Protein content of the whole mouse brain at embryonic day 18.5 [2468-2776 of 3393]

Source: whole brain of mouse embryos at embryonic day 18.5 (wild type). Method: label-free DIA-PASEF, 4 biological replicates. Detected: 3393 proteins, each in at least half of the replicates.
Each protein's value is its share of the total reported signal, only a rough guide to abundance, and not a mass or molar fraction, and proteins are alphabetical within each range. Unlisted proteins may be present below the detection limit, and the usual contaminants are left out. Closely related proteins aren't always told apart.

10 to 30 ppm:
gene name	description
Ablim3	Actin-binding LIM protein 3
Acad8	Isobutyryl-CoA dehydrogenase, mitochondrial
Acbd5	Acyl-CoA-binding domain-containing protein 5
Acot13	Acyl-coenzyme A thioesterase 13
Acsl6	Long-chain-fatty-acid--CoA ligase 6
Acss2	Acetyl-coenzyme A synthetase, cytoplasmic
Adgrb3	Adhesion G protein-coupled receptor B3
Adgrl3	Adhesion G protein-coupled receptor L3
Afg3l2	Mitochondrial inner membrane m-AAA protease component AFG3L2
Agap2	Arf-GAP with GTPase, ANK repeat and PH domain-containing protein 2
Ago1	Protein argonaute-1
Agpat4	1-acyl-sn-glycerol-3-phosphate acyltransferase delta
Agt	Angiotensinogen
Aldh9a1	4-trimethylaminobutyraldehyde dehydrogenase
Ampd2	AMP deaminase 2
Ank1	Ankyrin-1
Ank3	Ankyrin-3
Ankmy2	Ankyrin repeat and MYND domain-containing protein 2
Anks1b	Ankyrin repeat and sterile alpha motif domain-containing protein 1B
Ap3b1	AP-3 complex subunit beta-1
Apba2	Amyloid-beta A4 precursor protein-binding family A member 2
Arfgap1	ADP-ribosylation factor GTPase-activating protein 1
Arfip2	Arfaptin-2
Arhgap32	Rho GTPase-activating protein 32
Arhgef12	Rho guanine nucleotide exchange factor 12
Armc8	Armadillo repeat-containing protein 8
Arrb1	Beta-arrestin-1
Asah1	Acid ceramidase
Astn1	Astrotactin-1
Atp6ap2	Renin receptor
Atrx	Transcriptional regulator ATRX
Bag4	BAG family molecular chaperone regulator 4
Bcan	Brevican core protein
Bcas2	Pre-mRNA-splicing factor SPF27
Bcas3	BCAS3 microtubule associated cell migration factor
Bckdha	2-oxoisovalerate dehydrogenase subunit alpha, mitochondrial
Braf	Serine/threonine-protein kinase B-raf
Bsn	Protein bassoon
Cacna1a	Voltage-dependent P/Q-type calcium channel subunit alpha-1A
Camk1d	Calcium/calmodulin-dependent protein kinase type 1D
Camkk2	Calcium/calmodulin-dependent protein kinase kinase 2
Camsap1	Calmodulin-regulated spectrin-associated protein 1
Camsap2	Calmodulin-regulated spectrin-associated protein 2
Cap2	Adenylyl cyclase-associated protein 2
Cc2d1a	Coiled-coil and C2 domain-containing protein 1A
Ccdc124	Coiled-coil domain-containing protein 124
Cdk11b	Cyclin-dependent kinase 11B
Cetn2	Centrin-2
Cfap418	Cilia- and flagella-associated protein 418
Chchd2	Coiled-coil-helix-coiled-coil-helix domain-containing protein 2
Chid1	Chitinase domain-containing protein 1
Clip3	CAP-Gly domain-containing linker protein 3
Cntnap1	Contactin-associated protein 1
Cog2	Conserved oligomeric Golgi complex subunit 2
Cops7a	COP9 signalosome complex subunit 7a
Cplx1	Complexin-1
Cpne3	Copine-3
Csnk2a2	Casein kinase II subunit alpha'
Csrp1	Cysteine and glycine-rich protein 1
Ctsb	Cathepsin B
Cttnbp2	Cortactin-binding protein 2
Cyth2	Cytohesin-2
Ddc	Aromatic-L-amino-acid decarboxylase
Dennd10	DENN domain-containing protein 10
Diablo	Diablo IAP-binding mitochondrial protein
Dis3l2	DIS3-like exonuclease 2
Dlg4	Disks large homolog 4
Dnajb2	DnaJ homolog subfamily B member 2
Dnajc10	DnaJ homolog subfamily C member 10
Dock3	Dedicator of cytokinesis protein 3
Dync1i1	Cytoplasmic dynein 1 intermediate chain 1
Ech1	Delta(3,5)-Delta(2,4)-dienoyl-CoA isomerase, mitochondrial
Efr3b	Protein EFR3 homolog B
Eif2b1	Translation initiation factor eIF2B subunit alpha
Emc3	ER membrane protein complex subunit 3
Emc8	ER membrane protein complex subunit 8
Endod1	Endonuclease domain-containing 1 protein
Enpp6	Glycerophosphocholine cholinephosphodiesterase ENPP6
Ensa	Alpha-endosulfine
Eps15	Epidermal growth factor receptor substrate 15
Eps8	Epidermal growth factor receptor kinase substrate 8
Erlec1	Endoplasmic reticulum lectin 1
Exoc1	Exocyst complex component 1
Exoc7	Exocyst complex component 7
Fads1	Acyl-CoA (8-3)-desaturase
Fech	Ferrochelatase, mitochondrial
Fez1	Fasciculation and elongation protein zeta-1
Fhip2a	FHF complex subunit HOOK interacting protein 2A
Fkbp1b	Peptidyl-prolyl cis-trans isomerase FKBP1B
Flnc	Filamin-C
Fmn2	Formin-2
Fmnl2	Formin-like protein 2
Fntb	Protein farnesyltransferase subunit beta
Fsd1l	FSD1-like protein
Fxr1	RNA-binding protein FXR1
Gabrb3	Gamma-aminobutyric acid receptor subunit beta-3
Gad1	Glutamate decarboxylase 1
Galnt2	Polypeptide N-acetylgalactosaminyltransferase 2
Gas7	Growth arrest-specific protein 7
Gatd3	Glutamine amidotransferase-like class 1 domain-containing protein 3, mitochondrial
Gba1	Lysosomal acid glucosylceramidase
Gbe1	1,4-alpha-glucan-branching enzyme
Gc	Vitamin D-binding protein
Gcdh	Glutaryl-CoA dehydrogenase, mitochondrial
Gfm1	Elongation factor G, mitochondrial
Gga1	ADP-ribosylation factor-binding protein GGA1
Gk	Glycerol kinase
Gmppb	Mannose-1-phosphate guanylyltransferase catalytic subunit beta
Gnpda1	Glucosamine-6-phosphate deaminase 1
Gnpda2	Glucosamine-6-phosphate deaminase 2
Golga7	Golgin subfamily A member 7
Golm2	Protein GOLM2
Gprasp2	G-protein coupled receptor-associated sorting protein 2
Gramd1b	Protein Aster-B
Gria4	Glutamate receptor 4
Grin1	Glutamate receptor ionotropic, NMDA 1
Grsf1	G-rich sequence factor 1
Gsdme	Gasdermin-E
Gyg1	Glycogenin-1
Hbb-bh1	Hemoglobin subunit beta-H1
Hepacam	Hepatic and glial cell adhesion molecule
Hnrnpul1	Heterogeneous nuclear ribonucleoprotein U-like protein 1
Homer1	Homer protein homolog 1
Hspbp1	Hsp70-binding protein 1
Htatsf1	17S U2 SnRNP complex component HTATSF1
Htra2	Serine protease HTRA2, mitochondrial
Htt	Huntingtin
Hypk	Huntingtin-interacting protein K
Ilvbl	2-hydroxyacyl-CoA lyase 2
Isca2	Iron-sulfur cluster assembly 2 homolog, mitochondrial
Isoc2a	Isochorismatase domain-containing protein 2A
Isyna1	Inositol-3-phosphate synthase 1
Itga6	Integrin alpha-6
Itpr1	Inositol 1,4,5-trisphosphate-gated calcium channel ITPR1
Kcnd2	A-type voltage-gated potassium channel KCND2
Kiaa1549	UPF0606 protein KIAA1549
Kif3b	Kinesin-like protein KIF3B
Kifap3	Kinesin-associated protein 3
Kit	Mast/stem cell growth factor receptor Kit
Ksr1	Kinase suppressor of Ras 1
Lclat1	Lysocardiolipin acyltransferase 1
Llgl1	Lethal(2) giant larvae protein homolog 1
Lmtk3	Serine/threonine-protein kinase LMTK3
Lrch2	Leucine-rich repeat and calponin homology domain-containing protein 2
Lrrc14	Leucine-rich repeat-containing protein 14
Lsm12	Protein LSM12
Magi1	Membrane-associated guanylate kinase, WW and PDZ domain-containing protein 1
Magi2	Membrane-associated guanylate kinase, WW and PDZ domain-containing protein 2
Mark2	Serine/threonine-protein kinase MARK2
Mcm3	DNA replication licensing factor MCM3
Memo1	Protein MEMO1
Mfn2	Mitofusin-2
Micos13	MICOS complex subunit MIC13
Mmut	Methylmalonyl-CoA mutase, mitochondrial
Mrpl28	Large ribosomal subunit protein bL28m
Mrpl46	Large ribosomal subunit protein mL46
Mrpl47	Large ribosomal subunit protein uL29m
Mrps33	Small ribosomal subunit protein mS33
mt-Nd2	NADH-ubiquinone oxidoreductase chain 2
Mtmr7	Phosphatidylinositol-3-phosphate phosphatase MTMR7
Mtrex	Exosome RNA helicase MTR4
Nagk	N-acetyl-D-glucosamine kinase
Ncln	BOS complex subunit NCLN
Ndel1	Nuclear distribution protein nudE-like 1
Ndufa5	NADH dehydrogenase [ubiquinone] 1 alpha subcomplex subunit 5
Ndufa6	NADH dehydrogenase [ubiquinone] 1 alpha subcomplex subunit 6
Necab2	N-terminal EF-hand calcium-binding protein 2
Nectin1	Nectin-1
Nelfb	Negative elongation factor B
Nid2	Nidogen-2
Nrxn3	Neurexin-3
Nsd2	Histone-lysine N-methyltransferase NSD2
Nt5c3a	Cytosolic 5'-nucleotidase 3A
Ntrk2	BDNF/NT-3 growth factors receptor
Nudcd1	NudC domain-containing protein 1
Os9	Protein OS-9
Osbpl2	Oxysterol-binding protein-related protein 2
Osbpl6	Oxysterol-binding protein-related protein 6
Oscp1	Protein OSCP1
Oxr1	Oxidation resistance protein 1
P4ha1	Prolyl 4-hydroxylase subunit alpha-1
Panx1	Pannexin-1
Pclo	Protein piccolo
Pcsk2	Neuroendocrine convertase 2
Pelp1	Proline-, glutamic acid- and leucine-rich protein 1
Pex5	Peroxisomal targeting signal 1 receptor
Phactr1	Phosphatase and actin regulator 1
Pi4ka	Phosphatidylinositol 4-kinase alpha
Pick1	PRKCA-binding protein
Pigk	GPI-anchor transamidase
Pik3r2	Phosphatidylinositol 3-kinase regulatory subunit beta
Pin1	Peptidyl-prolyl cis-trans isomerase NIMA-interacting 1
Plcg1	1-phosphatidylinositol 4,5-bisphosphate phosphodiesterase gamma-1
Plcl1	Inactive phospholipase C-like protein 1
Plcl2	Inactive phospholipase C-like protein 2
Plxnb1	Plexin-B1
Pmpcb	Mitochondrial-processing peptidase subunit beta
Pmvk	Phosphomevalonate kinase
Pnpla6	Patatin-like phospholipase domain-containing protein 6
Pnpla8	Calcium-independent phospholipase A2-gamma
Pomgnt2	Protein O-linked-mannose beta-1,4-N-acetylglucosaminyltransferase 2
Ppp1r12a	Protein phosphatase 1 regulatory subunit 12A
Ppp6r3	Serine/threonine-protein phosphatase 6 regulatory subunit 3
Ppt1	Palmitoyl-protein thioesterase 1
Prkar1b	cAMP-dependent protein kinase type I-beta regulatory subunit
Prph	Peripherin
Pten	Phosphatidylinositol 3,4,5-trisphosphate 3-phosphatase and dual-specificity protein phosphatase PTEN
Ptprg	Receptor-type tyrosine-protein phosphatase gamma
Ptprn2	Receptor-type tyrosine-protein phosphatase N2
Pym1	Partner of Y14 and mago
Rab22a	Ras-related protein Rab-22A
Rab35	Ras-related protein Rab-35
Rab3gap2	Rab3 GTPase-activating protein non-catalytic subunit
Rabep1	Rab GTPase-binding effector protein 1
Rae1	mRNA export factor
Ralgapa1	Ral GTPase-activating protein subunit alpha-1
Ralgapb	Ral GTPase-activating protein subunit beta
Ranbp6	Ran-binding protein 6
Rap2c	Ras-related protein Rap-2c
Rbbp9	Serine hydrolase RBBP9
Rdh14	Retinol dehydrogenase 14
Retreg2	Reticulophagy regulator 2
Rexo2	Oligoribonuclease, mitochondrial
Rgs6	Regulator of G-protein signaling 6
Rgs7	Regulator of G-protein signaling 7
Rhog	Rho-related GTP-binding protein RhoG
Ripor1	Rho family-interacting cell polarization regulator 1
Rpa1	Replication protein A 70 kDa DNA-binding subunit
Rps6ka5	Ribosomal protein S6 kinase alpha-5
Rrm1	Ribonucleoside-diphosphate reductase large subunit
Rtn4ip1	NAD(P)H oxidoreductase RTN4IP1, mitochondrial
Samd4b	Protein Smaug homolog 2
Sart1	U4/U6.U5 tri-snRNP-associated protein 1
Scg3	Secretogranin-3
Sec14l2	SEC14-like protein 2
Sec23ip	SEC23-interacting protein
Sema7a	Semaphorin-7A
Sez6l	Seizure 6-like protein
Sfxn5	Sideroflexin-5
Sgtb	Small glutamine-rich tetratricopeptide repeat-containing protein beta
Shank1	SH3 and multiple ankyrin repeat domains protein 1
Shank2	SH3 and multiple ankyrin repeat domains protein 2
Shoc2	Leucine-rich repeat protein SHOC-2
Sirpa	Tyrosine-protein phosphatase non-receptor type substrate 1
Slc12a2	Solute carrier family 12 member 2
Slc1a1	Excitatory amino acid transporter 3
Slc1a6	Excitatory amino acid transporter 4
Slc25a51	Mitochondrial nicotinamide adenine dinucleotide transporter SLC25A51
Slc2a3	Solute carrier family 2, facilitated glucose transporter member 3
Slc7a5	Large neutral amino acids transporter small subunit 1
Slc8a2	Sodium/calcium exchanger 2
Sltm	SAFB-like transcription modulator
Snrnp40	U5 small nuclear ribonucleoprotein 40 kDa protein
Snta1	Alpha-1-syntrophin
Snx16	Sorting nexin-16
Sord	Sorbitol dehydrogenase
Spag9	C-Jun-amino-terminal kinase-interacting protein 4
Srrt	Serrate RNA effector molecule homolog
Ssbp1	Single-stranded DNA-binding protein, mitochondrial
Stat1	Signal transducer and activator of transcription 1
Stat5b	Signal transducer and activator of transcription 5B
Stau2	Double-stranded RNA-binding protein Staufen homolog 2
Stx16	Syntaxin-16
Stx1a	Syntaxin-1A
Stxbp5l	Syntaxin-binding protein 5-like
Suclg1	Succinate--CoA ligase [ADP/GDP-forming] subunit alpha, mitochondrial
Supt6h	Transcription elongation factor SPT6
Supv3l1	ATP-dependent RNA helicase SUPV3L1, mitochondrial
Sympk	Symplekin
Syne1	Nesprin-1
Synrg	Synergin gamma
Syt7	Synaptotagmin-7
Taok1	Serine/threonine-protein kinase TAO1
Tcof1	Treacle protein
Tenm2	Teneurin-2
Thnsl1	Threonine synthase-like 1
Thrap3	Thyroid hormone receptor-associated protein 3
Thsd7a	Thrombospondin type-1 domain-containing protein 7A
Timm8a1	Mitochondrial import inner membrane translocase subunit Tim8 A
Tm9sf4	Transmembrane 9 superfamily member 4
Tmem14c	Transmembrane protein 14C
Tmem63b	Mechanosensitive cation channel TMEM63B
Tnr	Tenascin-R
Tom1	Target of Myb1 membrane trafficking protein
Tppp	Tubulin polymerization-promoting protein
Trappc10	Trafficking protein particle complex subunit 10
Trappc14	Trafficking protein particle complex subunit 14
Ttc19	Tetratricopeptide repeat protein 19, mitochondrial
Txndc12	Thioredoxin domain-containing protein 12
Txnrd2	Thioredoxin reductase 2, mitochondrial
Uap1	UDP-N-acetylhexosamine pyrophosphorylase
Ube2z	Ubiquitin-conjugating enzyme E2 Z
Ube4a	Ubiquitin conjugation factor E4 A
Ubl7	Ubiquitin-like protein 7
Ubxn4	UBX domain-containing protein 4
Urod	Uroporphyrinogen decarboxylase
Usp19	Ubiquitin carboxyl-terminal hydrolase 19
Vamp7	Vesicle-associated membrane protein 7
Vgf	Neurosecretory protein VGF
Vps35l	VPS35 endosomal protein-sorting factor-like
Vwa8	von Willebrand factor A domain-containing protein 8
Wdfy3	WD repeat and FYVE domain-containing protein 3
Wdr26	WD repeat-containing protein 26
Wdr41	WD repeat-containing protein 41
Wdr54	WD repeat-containing protein 54
Wtap	Pre-mRNA-splicing regulator WTAP
Xpo7	Exportin-7
Yme1l1	ATP-dependent zinc metalloprotease YME1L1
Zmpste24	CAAX prenyl protease 1 homolog